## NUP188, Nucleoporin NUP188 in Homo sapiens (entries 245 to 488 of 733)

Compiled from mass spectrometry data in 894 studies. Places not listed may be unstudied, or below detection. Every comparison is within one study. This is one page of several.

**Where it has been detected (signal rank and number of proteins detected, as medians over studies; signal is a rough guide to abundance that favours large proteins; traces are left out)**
differentiated neural progenitor cells; #2000 of 5900 (1 study)
BE(2)-C cells; #2300 of 7400 (1 study)
MDA-MB-468 cells; #2000 of 5600 (5 studies, 1200 to 2200)
T47D cells; #2000 of 5700 (4 studies, 1300 to 2800)
aortic endothelial cells; #2500 of 8600 (1 study)
HSMM-C3 cells; #1700 of 4100 (1 study)
NT2-D1 cells; #1900 of 4800 (1 study)
HepG2 cells; #2100 of 6200 (19 studies, middle half 1600 to 2800)
bladder cancer cell lines; #1900 of 4900 (1 study)
AC16 cells; #2200 of 6500 (2 studies, 1600 to 2700)
ARPE-19 cells; #2200 of 6600 (2 studies, 1400 to 3000)
brain endothelial cells; #2500 of 8500 (1 study)
SK-MEL-147 cells; #2400 of 8000 (1 study)
UPMD2 cells; #1500 of 3200 (1 study)
SD-1 cells; #2100 of 5700 (1 study)
cancer-associated fibroblasts; #2200 of 6700 (2 studies, 1600 to 2800)
HEL92.1.7 cells; #2100 of 5800 (1 study)
Kasumi-1 cells; #1900 of 5000 (2 studies, 1900 to 2000)
pleura; #2000 of 5500 (1 study)
CD34+ hematopoietic stem/progenitor cells; #2300 of 7000 (1 study)
Caco-2 cells; #1900 of 4900 (4 studies, 1200 to 2400)
DKFZ-BT40 cells; #2100 of 5600 (1 study)
VCaP cells; #2200 of 6300 (2 studies, 1700 to 2700)
colon organoids; #2000 of 5400 (2 studies, 990 to 3100)
NLF cells; #1600 of 3600 (1 study)
CD8+ T cells; #1500 of 2900 (1 study)
Calu-3 cells (Homo sapiens with Severe acute respiratory syndrome coronavirus 2); #2400 of 7400 (4 studies, 1600 to 3100)
AML cells; #2100 of 5800 (4 studies, 420 to 2800)
neutrophils; #1500 of 2800 (1 study)
SK-MEL-2 cells; #2300 of 6600 (1 study)
U251 cells; #2100 of 5400 (3 studies, 2000 to 2900)
HPAF-II cells; #2000 of 4900 (1 study)
A549 cells; #2200 of 6400 (23 studies, middle half 1800 to 2800)
BxPC-3 cells; #1600 of 3400 (2 studies)
KG-1a cells; #2200 of 6000 (1 study)
HD-MB03 cells; #1800 of 4300 (2 studies, 1400 to 2300)
NCI-H1975 cells; #2500 of 7900 (1 study)
HaCaT cells; #2600 of 8400 (3 studies, 1300 to 3500)
AML blasts; #2100 of 5800 (2 studies, 2100 to 2200)
HPNE cells; #2000 of 4900 (1 study)
retinal pigment epithelium; #2400 of 7100 (1 study)
MRC-5 cells (Homo sapiens with Simian adenovirus Y25 with Severe acute respiratory syndrome coronavirus 2); #2200 of 5900 (1 study)
HT-29 cells; #2400 of 7100 (6 studies, 2100 to 3500)
iPSC-derived myoblasts; #2100 of 5700 (1 study)
PC-3 cells; #2300 of 6400 (9 studies, middle half 2000 to 3700)
fibroblasts (Homo sapiens with Murine respirovirus); #2400 of 7300 (1 study)
peripheral blood mononuclear cells; #2200 of 5900 (3 studies, 880 to 2600)
iPSC-derived astrocytes; #2400 of 6800 (4 studies, 1100 to 3300)
ME-1 cells; #2200 of 5800 (1 study)
SEM cells; #2600 of 8100 (1 study)
KURAMOCHI cells; #2000 of 5100 (1 study)
HEK293 Flp-In cells; #2600 of 8400 (1 study)
MOLT-16 cells; #1700 of 3400 (1 study)
LNCaP AI cells; #2400 of 6700 (1 study)
cardiac endothelial cells; #2600 of 8400 (1 study)
CCRF-CEM cells; #1700 of 3600 (1 study)
Capan-2 cells; #2000 of 4900 (1 study)
SW1463 cells; #2700 of 8600 (1 study)
bone marrow stromal stem cells; #1800 of 3700 (1 study)
intestinal epithelial cell monolayers; #2200 of 5500 (1 study)
Calu-3 cells; #2500 of 7400 (2 studies, 1800 to 3200)
OVSAHO cells; #2100 of 5000 (1 study)
HUVEC; #2400 of 6500 (5 studies, 2100 to 3000)
P12-ICHIKAWA cells; #1700 of 3300 (1 study)
triple-negative breast cancer cells; #1400 of 2300 (1 study)
NIH:OVCAR-3 cells; #2100 of 4900 (1 study)
MRC-5 cells; #2300 of 5900 (1 study)
MCF-7 cells; #2400 of 6600 (17 studies, middle half 1600 to 2700)
kidney endothelial cells; #2700 of 8500 (1 study)
glioblastoma cells; #2400 of 6800 (4 studies, 1400 to 3300)
H460 cells; #2000 of 4800 (2 studies, 2000 to 2100)
143B cells; #2000 of 4500 (1 study)
CaOV3 cells; #2100 of 5000 (1 study)
NB4 cells; #2100 of 4900 (2 studies, 1800 to 2400)
diffuse intrinsic pontine glioma cells; #1800 of 3800 (1 study)
NBL-S cells; #1900 of 3900 (1 study)
hematopoietic stem cells; #1800 of 3500 (1 study)
Ishikawa cells; #2500 of 6800 (1 study)
placenta barrier model; #2500 of 7000 (1 study)
PL-21 cells; #2300 of 5700 (1 study)
lung endothelial cells; #2800 of 8500 (1 study)
THP-1 cells; #2300 of 5900 (12 studies, middle half 1900 to 2600)
SK-OV-3 cells; #2100 of 4900 (2 studies, 2000 to 2300)
WPMY-1 cells; #1700 of 3100 (1 study)
OMM2.3 cells; #1700 of 3300 (1 study)
HT-1080 cells; #2200 of 5000 (5 studies, 1100 to 2500)
cholangiocytes; #2600 of 7500 (1 study)
CD34+ bone marrow cells; #2000 of 4100 (1 study)
mature monocyte-derived dendritic cells (Homo sapiens with human herpesvirus 1); #1900 of 3800 (1 study)
H4 neuroglioma cells; #1800 of 3500 (1 study)
foreskin fibroblasts; #2600 of 7200 (1 study)
Ramos cells; #2500 of 6700 (2 studies, 1900 to 3100)
pancreatic stellate cells; #2000 of 4200 (1 study)
glioblastoma stem cells; #1700 of 2900 (2 studies, 1600 to 1800)
MNT-1 cells; #2400 of 5800 (2 studies, 1800 to 2900)
LP-1 cells; #2800 of 8100 (1 study)
A549-ACE2 cells; #2300 of 5700 (3 studies, 1600 to 3200)
iPSC-derived microglia; #2500 of 6700 (2 studies, 2100 to 3000)
MOLM-13 cells; #2400 of 5800 (3 studies, 2000 to 2500)
liver endothelial cells; #2900 of 8400 (1 study)
articular chondrocytes; #2700 of 7200 (1 study)
OPM-2 cells; #2800 of 8100 (1 study)
EA.hy926 cells; #2800 of 7900 (2 studies, 1800 to 3800)
THP-1 cells (Homo sapiens with Semliki Forest virus); #2200 of 4900 (1 study)
MV4-11 cells; #2600 of 6700 (5 studies, 1800 to 2900)
myospheres; #1600 of 2500 (1 study)
HFF-1 cells; #2300 of 5400 (3 studies, 2000 to 4200)
RT-112 cells; #1600 of 2600 (1 study)
ALL-SIL cells; #1800 of 3300 (1 study)
CD4+CCR6+ T cells; #2200 of 5000 (1 study)
CuFi-5 cells; #1900 of 3700 (1 study)
KARPAS-45 cells; #1800 of 3400 (1 study)
lung; #3100 of 9800 (2 studies, 2100 to 4200)
22Rv1 cells; #2500 of 6000 (5 studies, 1400 to 3800)
imBMEP-A cells; #1900 of 3500 (1 study)
CD4+ CAR-T cells; #2300 of 5100 (1 study)
LOUCY cells; #1900 of 3600 (1 study)
Patu-T cells; #1700 of 2800 (1 study)
blood outgrowth endothelial cells; #2900 of 8300 (1 study)
PEER cells; #1900 of 3400 (1 study)
DAOY cells; #2500 of 5900 (2 studies, 1700 to 3300)
granulosa cells; #2300 of 5200 (2 studies, 2200 to 2400)
memory T cells; #2400 of 5500 (1 study)
HLE-B3 cells; #2200 of 4600 (1 study)
hepatocyte-like cells; #1900 of 3300 (1 study)
H9 embryonic stem cells; #2200 of 4600 (1 study)
brain microvascular endothelial cells; #2300 of 4900 (5 studies, 2100 to 3900)
ChiPS4 cells; #2000 of 3900 (1 study)
T cells; #2100 of 4200 (6 studies, 1400 to 3200)
keratinocytes; #2100 of 4200 (3 studies, 1800 to 2200)
mesenchymal stem cells; #2700 of 6900 (2 studies, 2400 to 3100)
iPSC-derived cardiomyocytes; #2700 of 6500 (3 studies, 2600 to 3100)
HSB-2 cells; #1900 of 3300 (1 study)
umbilical vein endothelial cells; #2500 of 5600 (4 studies, 1600 to 3100)
HPB-ALL cells; #1900 of 3200 (1 study)
iPSC-derived neurons; #2700 of 6800 (6 studies, 1900 to 4300)
Huh1 cells; #2500 of 5900 (2 studies, 1000 to 4100)
MCF7 and T47D cells; #2900 of 7400 (1 study)
naive T cells; #2400 of 5400 (1 study)
skeletal muscle myotubes; #1900 of 3300 (1 study)
colorectal cancer organoids; #2700 of 6300 (2 studies, 2600 to 2700)
HFFF2 cells; #2700 of 6700 (1 study)
451Lu cells; #2100 of 4000 (1 study)
UPMM2 cells; #1800 of 3000 (1 study)
pericytes; #2700 of 6500 (1 study)
BT-474 cells; #2600 of 5800 (4 studies, 1200 to 2700)
iPSC-derived cardiomyocyte differentiation culture; #2200 of 4400 (1 study)
endothelial colony forming cells; #3100 of 8300 (1 study)
bone marrow plasma cells; #2400 of 4900 (2 studies, 2100 to 2700)
A549-ACE2 cells (Homo sapiens with Severe acute respiratory syndrome coronavirus 2); #2600 of 5700 (3 studies, 1500 to 3200)
epithelial cells; #1800 of 2900 (1 study)
Panc-1 cells; #2800 of 6600 (5 studies, 1300 to 3300)
astrocytes; #2600 of 5600 (1 study)
jejunal enteroids; #2800 of 6700 (1 study)
MelJuSo cells; #2400 of 5000 (2 studies, 2300 to 2500)
SW48 cells; #2000 of 3400 (1 study)
Caki-1 cells; #2000 of 3400 (1 study)
Burkitt lymphoma tumor; #2400 of 4900 (1 study)
endothelial cells; #2300 of 4300 (1 study)
SUP-T1 cells; #1900 of 3100 (1 study)
peripheral blood leukocytes; #2200 of 4100 (1 study)
pluripotent stem cells; #2600 of 5600 (1 study)
DLD-1 cells; #2300 of 4200 (8 studies, middle half 2100 to 2800)
A1847 cells; #2300 of 4400 (1 study)
cerebral organoids; #2900 of 6800 (5 studies, 1600 to 3400)
SK-N-BE(2) cells; #2800 of 6600 (2 studies, 1600 to 4000)
A431 cells; #3100 of 8000 (2 studies, 2700 to 3600)
HFF-1 cells (Homo sapiens with Monkeypox virus); #1900 of 3000 (1 study)
breast tumor; #2700 of 5700 (2 studies, 2600 to 2700)
activated CD4+ T cells; #2100 of 3400 (1 study)
iPSC-derived cardioids; #2400 of 4600 (1 study)
astrocytes (Homo sapiens with Human immunodeficiency virus 1 with Severe acute respiratory syndrome coronavirus 2); #2700 of 5600 (1 study)
ovarian tumor; #3100 of 7300 (3 studies, 2700 to 3300)
iPSC-derived podocytes; #2100 of 3400 (1 study)
prostate cancer organoids; #3000 of 7100 (1 study)
limbal epithelial stem cells; #2300 of 4100 (1 study)
IMR-32 cells; #2000 of 3200 (1 study)
HCT-15 cells; #2700 of 5400 (1 study)
astrocytes (Homo sapiens with Severe acute respiratory syndrome coronavirus 2); #2700 of 5600 (1 study)
melanoma; #3100 of 7400 (2 studies, 2100 to 4200)
A375R cells; #2700 of 5600 (1 study)
H1975 cells; #2000 of 3000 (1 study)
UPMM3 cells; #2100 of 3200 (1 study)
Expi293F cells; #2100 of 3400 (1 study)
neural progenitor cells; #3100 of 7300 (3 studies, 2800 to 4200)
ACHN cells; #2200 of 3400 (1 study)
liver spheroids; #2800 of 5900 (1 study)
HepAD38 cells; #2400 of 4400 (1 study)
HEL cells; #2700 of 5500 (1 study)
K029A cells; #3000 of 6600 (1 study)
coronary artery endothelial cells; #2600 of 4800 (1 study)
hepatic progenitor cells; #2200 of 3400 (1 study)
A549 cells (Homo sapiens with Severe acute respiratory syndrome coronavirus 2); #2700 of 5200 (2 studies, 2000 to 3500)
LPS141 cells; #3100 of 6600 (1 study)
meibomian gland carcinoma cells; #2300 of 3800 (1 study)
KGN cells; #2400 of 4100 (1 study)
dermal fibroblasts; #2900 of 5800 (6 studies, 1200 to 3200)
RPMI-8226 cells; #3000 of 6200 (2 studies, 2800 to 3200)
N/TERT keratinocytes; #2600 of 4700 (1 study)
kidney cortex; #3000 of 6200 (1 study)
KMS-34 cells; #2600 of 4700 (1 study)
THP-1 macrophages; #2900 of 5500 (5 studies, 1400 to 3900)
MAST109 cells; #3600 of 8700 (1 study)
QBI-293 cells; #3300 of 7000 (1 study)
ECRF24 cells; #2200 of 3300 (1 study)
NCI-H2030 cells; #2900 of 5600 (2 studies, 2900 to 3000)
pluripotent stem cell-derived neurons; #2500 of 4100 (1 study)
telencephalic organoids; #3000 of 5900 (1 study)
induced hepatocytes; #3000 of 5900 (1 study)
RCC4 cells; #3100 of 6300 (1 study)
pericytes (Homo sapiens with Human immunodeficiency virus 1 with Severe acute respiratory syndrome coronavirus 2); #3200 of 6500 (1 study)
MFM223 and MDA-MB-231 cells; #3300 of 6900 (1 study)
valve interstitial cells; #3400 of 7600 (1 study)
HSC-6 cells; #2300 of 3200 (1 study)
Mast97 cells; #3700 of 8700 (1 study)
mobilized peripheral blood CD34+ cells; #3600 of 8300 (1 study)
A431/CCKBR cells; #2400 of 3500 (1 study)
brain; #3000 of 5700 (2 studies, 2300 to 3700)
induced regulatory T cells; #2400 of 3500 (1 study)
colorectal adenoma; #3200 of 6300 (2 studies, 2900 to 3400)
RPTEC/TERT1 cells; #2500 of 4000 (1 study)
pericytes (Homo sapiens with Severe acute respiratory syndrome coronavirus 2); #3200 of 6500 (1 study)
kidney; #3200 of 6400 (1 study)
OKF6/TERT1 cells; #2600 of 4100 (1 study)
tumor; #3200 of 6200 (1 study)
KM12SM cells; #3300 of 6700 (1 study)
skin; #2800 of 4700 (3 studies, 2100 to 3300)
patient-derived tumoroids; #3300 of 6600 (1 study)
HMy2.C1R cells; #3600 of 7700 (1 study)
leukemic stem/progenitor cells; #3600 of 7800 (1 study)
KCNR cells; #3800 of 8700 (1 study)
hepatocytes; #3000 of 5200 (2 studies, 2900 to 3000)
SNU-387 cells; #3300 of 6300 (2 studies, 1600 to 4900)
pancreatic tumor; #3700 of 8200 (2 studies, 2900 to 4600)
monocyte-derived mature dendritic cells (Homo sapiens with Human alphaherpesvirus 1); #2600 of 3900 (1 study)
cortical organoids; #3100 of 5500 (2 studies, 3000 to 3100)
nasal epithelium ALI culture; #2700 of 4300 (1 study)
liver; #3400 of 6600 (2 studies, 3200 to 3500)
blood neutrophils; #2700 of 4300 (5 studies, 1300 to 3100)
nasal epithelium ALI culture (Homo sapiens with Severe acute respiratory syndrome coronavirus 2); #2700 of 4300 (1 study)
iPSC-derived macrophages; #3500 of 7200 (2 studies, 3500 to 3600)
head and neck squamous cell carcinoma tumor; #4000 of 9200 (1 study)
NCI-H292 cells; #3200 of 6000 (1 study)
brain organoids (Homo sapiens with Oropouche virus); #3000 of 5200 (1 study)